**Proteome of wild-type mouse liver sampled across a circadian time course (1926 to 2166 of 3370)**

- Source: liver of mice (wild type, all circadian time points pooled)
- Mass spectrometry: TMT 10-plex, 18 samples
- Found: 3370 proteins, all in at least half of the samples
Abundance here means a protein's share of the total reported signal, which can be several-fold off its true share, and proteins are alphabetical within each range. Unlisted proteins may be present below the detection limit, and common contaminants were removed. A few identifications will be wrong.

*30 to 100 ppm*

| gene | description |
| --- | --- |
| Actb | Cytoskeletal beta-actin |
| Agrn | Agrin |
| Akr1b1 | Aldo-keto reductase family 1 member B1 |
| Api5 | Apoptosis inhibitor 5 |
| Apol9b | Apolipoprotein L 9b |
| Aprt | Adenine phosphoribosyltransferase |
| Armc1 | Armadillo repeat-containing protein 1 |
| Atg3 | Ubiquitin-like-conjugating enzyme ATG3 |
| Atxn2 | Ataxin-2 |
| Bcap29 | B-cell receptor-associated protein 29 |
| Bpnt2 | Golgi-resident adenosine 3',5'-bisphosphate 3'-phosphatase |
| Brk1 | Protein BRICK1 |
| C8b | Complement component C8 beta chain |
| Carhsp1 | Calcium-regulated heat stable protein 1 |
| Cask | Peripheral plasma membrane protein CASK |
| Ccar2 | Cell cycle and apoptosis regulator protein 2 |
| Cdh5 | Cadherin-5 |
| Ckap5 | Cytoskeleton-associated protein 5 |
| Clic1 | Chloride intracellular channel protein 1 |
| Cnpy4 | Protein canopy homolog 4 |
| Cog4 | Conserved oligomeric Golgi complex subunit 4 |
| Cox15 | Heme A synthase COX15 |
| Cyfip1 | Cytoplasmic FMR1-interacting protein 1 |
| Cyp4f13 | Cytochrome P450 CYP4F13 |
| Dazap1 | DAZ-associated protein 1 |
| Ddx46 | Probable ATP-dependent RNA helicase DDX46 |
| Dek | Protein DEK |
| Deptor | DEP domain-containing mTOR-interacting protein |
| Dhdh | Trans-1,2-dihydrobenzene-1,2-diol dehydrogenase |
| Dnajb12 | DnaJ homolog subfamily B member 12 |
| Dnajb6 | DnaJ homolog subfamily B member 6 |
| Edf1 | Endothelial differentiation-related factor 1 |
| Ehd4 | EH domain-containing protein 4 |
| Eif4e | Eukaryotic translation initiation factor 4E |
| Eif5b | Eukaryotic translation initiation factor 5B |
| Erc1 | ELKS/Rab6-interacting/CAST family member 1 |
| Farp1 | FERM, ARHGEF and pleckstrin domain-containing protein 1 |
| Fis1 | Mitochondrial fission 1 protein |
| Fkbp1a | Peptidyl-prolyl cis-trans isomerase FKBP1A |
| Fkbp4 | Peptidyl-prolyl cis-trans isomerase FKBP4 |
| Flad1 | FAD synthase |
| Fubp3 | Far upstream element (FUSE) binding protein 3 |
| gag-pro-pol | Gag-Pol polyprotein |
| Gale | UDP-glucose 4-epimerase |
| Galk1 | Galactokinase |
| Gfpt1 | Glutamine--fructose-6-phosphate aminotransferase [isomerizing] 1 |
| Glrx3 | Glutaredoxin-3 |
| Gnai3 | Guanine nucleotide-binding protein G(i) subunit alpha-3 |
| Gnaq | Guanine nucleotide-binding protein G(q) subunit alpha |
| Golga4 | Golgin subfamily A member 4 |
| Gphn | Gephyrin |
| H1-2 | Histone H1.2 |
| Hk1 | Hexokinase-1 |
| Hmox1 | Heme oxygenase 1 |
| Hpgd | 15-hydroxyprostaglandin dehydrogenase [NAD(+)] |
| Hprt1 | Hypoxanthine-guanine phosphoribosyltransferase |
| Hsd17b7 | 3-keto-steroid reductase/17-beta-hydroxysteroid dehydrogenase 7 |
| Ilf3 | Interleukin enhancer-binding factor 3 |
| Itih3 | Inter-alpha-trypsin inhibitor heavy chain H3 |
| Itm2b | Integral membrane protein 2B |
| Itpr1 | Inositol 1,4,5-trisphosphate-gated calcium channel ITPR1 |
| Luc7l3 | Luc7-like protein 3 |
| Masp2 | Mannan-binding lectin serine protease 2 |
| Mcu | Calcium uniporter protein, mitochondrial |
| Metap1d | Methionine aminopeptidase 1D, mitochondrial |
| Mindy1 | Ubiquitin carboxyl-terminal hydrolase MINDY-1 |
| Mov10 | Putative helicase MOV-10 |
| Mrpl14 | Large ribosomal subunit protein uL14m |
| Mrpl47 | Large ribosomal subunit protein uL29m |
| Mrps16 | Small ribosomal subunit protein bS16m |
| Mrps33 | Small ribosomal subunit protein mS33 |
| Msrb2 | Methionine-R-sulfoxide reductase B2, mitochondrial |
| mt-Nd5 | NADH-ubiquinone oxidoreductase chain 5 |
| Mybl2 | Myb-related protein B |
| Mylk | Myosin light chain kinase, smooth muscle |
| Naalad2 | N-acetylated-alpha-linked acidic dipeptidase 2 |
| Nid1 | Nidogen-1 |
| Nsfl1c | NSFL1 cofactor p47 |
| Nup155 | Nuclear pore complex protein Nup155 |
| Nup62 | Nuclear pore glycoprotein p62 |
| Oaf | Out at first protein homolog |
| Oasl1 | 2'-5'-oligoadenylate synthase-like protein 1 |
| Pex11a | Peroxisomal membrane protein 11A |
| Pex5 | Peroxisomal targeting signal 1 receptor |
| Pla2g15 | Lysosomal phospholipase A and acyltransferase |
| Pld4 | 5'-3' exonuclease PLD4 |
| Plekha7 | Pleckstrin homology domain-containing family A member 7 |
| Ppp1ca | Serine/threonine-protein phosphatase PP1-alpha catalytic subunit |
| Ppp2r2a | Serine/threonine-protein phosphatase 2A 55 kDa regulatory subunit B alpha isoform |
| Prkra | Interferon-inducible double-stranded RNA-dependent protein kinase activator A |
| Prpf6 | Pre-mRNA-processing factor 6 |
| Psma2 | Proteasome subunit alpha type-2 |
| Psmd9 | 26S proteasome non-ATPase regulatory subunit 9 |
| Psme2 | Proteasome activator complex subunit 2 |
| Ptma | Prothymosin alpha |
| Q8VE95 | UPF0598 protein C8orf82 homolog |
| Rab24 | Ras-related protein Rab-24 |
| Rabac1 | Prenylated Rab acceptor protein 1 |
| Rnps1 | RNA-binding protein with serine-rich domain 1 |
| Rusf1 | RUS family member 1 |
| Sap18 | Histone deacetylase complex subunit SAP18 |
| Sars1 | Serine--tRNA ligase, cytoplasmic |
| Scamp4 | Secretory carrier-associated membrane protein 4 |
| Scly | Selenocysteine lyase |
| Sec24d | SEC24 homolog D, COPII coat complex component |
| Skp1 | S-phase kinase-associated protein 1 |
| Slc44a2 | Choline transporter-like protein 2 |
| Snap23 | Synaptosomal-associated protein 23 |
| Snrpa | U1 small nuclear ribonucleoprotein A |
| Snrpg | Small nuclear ribonucleoprotein G |
| Srp14 | Signal recognition particle 14 kDa protein |
| Srsf2 | Serine/arginine-rich splicing factor 2 |
| Supv3l1 | ATP-dependent RNA helicase SUPV3L1, mitochondrial |
| Svil | Supervillin |
| Timm23 | Mitochondrial import inner membrane translocase subunit Tim23 |
| Tmem11 | Transmembrane protein 11, mitochondrial |
| Tmem120a | Transmembrane protein 120A |
| Tmprss6 | Transmembrane protease serine 6 |
| Tmx1 | Thioredoxin-related transmembrane protein 1 |
| Tpm2 | Tropomyosin beta chain |
| Trappc8 | TPPC8 first Ig-like domain-containing protein |
| Trim14 | Tripartite motif-containing protein 14 |
| Trim25 | E3 ubiquitin/ISG15 ligase TRIM25 |
| Trnt1 | CCA tRNA nucleotidyltransferase 1, mitochondrial |
| Ubqln1 | Ubiquilin-1 |
| Ywhaq | 14-3-3 protein theta |

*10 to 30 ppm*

| gene | protein |
| --- | --- |
| Abhd12 | Lysophosphatidylserine lipase ABHD12 |
| Abhd16a | Phosphatidylserine lipase ABHD16A |
| Ahsa1 | Activator of 90 kDa heat shock protein ATPase homolog 1 |
| Apeh | Acylamino-acid-releasing enzyme |
| Bbox1 | Gamma-butyrobetaine dioxygenase |
| Bclaf1 | Bcl-2-associated transcription factor 1 |
| Bnip3 | BCL2/adenovirus E1B 19 kDa protein-interacting protein 3 |
| Bola1 | BolA-like protein 1 |
| Bzw1 | eIF5-mimic protein 2 |
| Capn2 | Calpain-2 catalytic subunit |
| Cbx3 | Chromobox protein homolog 3 |
| Cherp | Calcium homeostasis endoplasmic reticulum protein |
| Chid1 | Chitinase domain-containing protein 1 |
| Cideb | Lipid transferase CIDEB |
| Cldn3 | Claudin-3 |
| Clic4 | Chloride intracellular channel protein 4 |
| Clmn | Calmin |
| Commd3 | COMM domain-containing protein 3 |
| Cops2 | COP9 signalosome complex subunit 2 |
| Cops8 | COP9 signalosome complex subunit 8 |
| Coq4 | Ubiquinone biosynthesis protein COQ4 homolog, mitochondrial |
| Csnk1a1 | Casein kinase I isoform alpha |
| Csrp1 | Cysteine and glycine-rich protein 1 |
| Ctsf | Cathepsin F |
| Ctso | Cathepsin O |
| Dcakd | Dephospho-CoA kinase domain-containing protein |
| Dnajc13 | DnaJ heat shock protein family (Hsp40) member C13 |
| Dysf | Dysferlin |
| Ears2 | Nondiscriminating glutamyl-tRNA synthetase EARS2, mitochondrial |
| Eif2b3 | Translation initiation factor eIF2B subunit gamma |
| Emc3 | ER membrane protein complex subunit 3 |
| Enpp4 | Bis(5'-adenosyl)-triphosphatase enpp4 |
| Eny2 | Transcription and mRNA export factor ENY2 |
| Fads6 | Fatty acid desaturase 6 |
| Gaa | Lysosomal alpha-glucosidase |
| Gid8 | Glucose-induced degradation protein 8 homolog |
| Glrx | Glutaredoxin-1 |
| Golga2 | Golgin subfamily A member 2 |
| Gsta4 | Glutathione S-transferase A4 |
| Gtpbp1 | GTP-binding protein 1 |
| Hax1 | HCLS1-associated protein X-1 |
| Herpud1 | Homocysteine-responsive endoplasmic reticulum-resident ubiquitin-like domain member 1 protein |
| Hmgb2 | High mobility group protein B2 |
| Ier3ip1 | Immediate early response 3-interacting protein 1 |
| Itga2b | Integrin alpha-IIb |
| Kank2 | KN motif and ankyrin repeat domain-containing protein 2 |
| Kpna3 | Importin subunit alpha-4 |
| Larp4 | La-related protein 4 |
| Lcat | Phosphatidylcholine-sterol acyltransferase |
| Lgals3 | Galectin-3 |
| Lyplal1 | Lysophospholipase-like protein 1 |
| Man2b2 | Epididymis-specific alpha-mannosidase |
| Marchf5 | E3 ubiquitin-protein ligase MARCHF5 |
| Mboat7 | Membrane-bound acylglycerophosphatidylinositol O-acyltransferase MBOAT7 |
| Mipep | Mitochondrial intermediate peptidase |
| Mrpl23 | Large ribosomal subunit protein uL23m |
| Mrps17 | Small ribosomal subunit protein uS17m |
| Mt2 | Metallothionein-2 |
| Myo1d | Unconventional myosin-Id |
| Naa15 | N-alpha-acetyltransferase 15, NatA auxiliary subunit |
| Nap1l4 | Nucleosome assembly protein 1-like 4 |
| Naprt | Nicotinate phosphoribosyltransferase |
| Npl | N-acetylneuraminate lyase |
| Nqo2 | Ribosyldihydronicotinamide dehydrogenase [quinone] |
| Nup54 | Nuclear pore complex protein Nup54 |
| Nup98 | Nuclear pore complex protein Nup98-Nup96 |
| P2rx4 | P2X purinoceptor 4 |
| Parl | Presenilin-associated rhomboid-like protein, mitochondrial |
| Pfdn1 | Prefoldin subunit 1 |
| Pgm2 | Phosphopentomutase |
| Pisd | Phosphatidylserine decarboxylase proenzyme, mitochondrial |
| Pnkd | Probable thioesterase PNKD |
| Pnp | Purine nucleoside phosphorylase |
| Ppm1k | Protein phosphatase Mn(2+)-dependent 1K |
| Proc | Vitamin K-dependent protein C |
| Prpsap1 | Phosphoribosyl pyrophosphate synthase-associated protein 1 |
| Psmb7 | Proteasome subunit beta type-7 |
| Pter | N-acetyltaurine hydrolase |
| Q91WE4 | UPF0729 protein C18orf32 homolog |
| Rab5a | Ras-related protein Rab-5A |
| Rbm10 | RNA-binding protein 10 |
| Rcn1 | Reticulocalbin-1 |
| Rcn2 | Reticulocalbin-2 |
| Rdh16 | Retinol dehydrogenase 16 |
| Rdh16f2 | cDNA sequence BC089597 |
| Rhog | Rho-related GTP-binding protein RhoG |
| Rnase4 | Ribonuclease 4 |
| Sarnp | SAP domain-containing ribonucleoprotein |
| Scamp1 | Secretory carrier-associated membrane protein 1 |
| Selenoo | Protein adenylyltransferase SelO, mitochondrial |
| Sil1 | Nucleotide exchange factor SIL1 |
| Slc12a7 | Solute carrier family 12 member 7 |
| Sod3 | Extracellular superoxide dismutase [Cu-Zn] |
| Srrm2 | Serine/arginine repetitive matrix protein 2 |
| Srsf4 | Serine/arginine-rich splicing factor 4 |
| Stau1 | Double-stranded RNA-binding protein Staufen homolog 1 |
| Tap2 | Antigen peptide transporter 2 |
| Tial1 | Nucleolysin TIAR |
| Tmem135 | Transmembrane protein 135 |
| Tmlhe | Trimethyllysine dioxygenase, mitochondrial |
| Tomm22 | Mitochondrial import receptor subunit TOM22 homolog |
| Tor1a | Torsin-1A |
| Tpd52l2 | Tumor protein D54 |
| Trappc4 | Trafficking protein particle complex subunit 4 |
| Txndc15 | Thioredoxin domain-containing protein 15 |
| U2surp | U2 snRNP-associated SURP motif-containing protein |
| Ube2v1/Ube2v2 | Ubiquitin-conjugating enzyme E2 variant 1 |
| Upb1 | Beta-ureidopropionase |
| Uqcc2 | Ubiquinol-cytochrome c reductase complex assembly factor 2 |
| Vkorc1l1 | Vitamin K epoxide reductase complex subunit 1-like protein 1 |
| Vps25 | Vacuolar protein-sorting-associated protein 25 |
| Vps26a | Vacuolar protein sorting-associated protein 26A |
| Ywhah | 14-3-3 protein eta |
| Zc3h15 | Zinc finger CCCH domain-containing protein 15 |
| Zc3hav1 | Zinc finger CCCH-type antiviral protein 1 |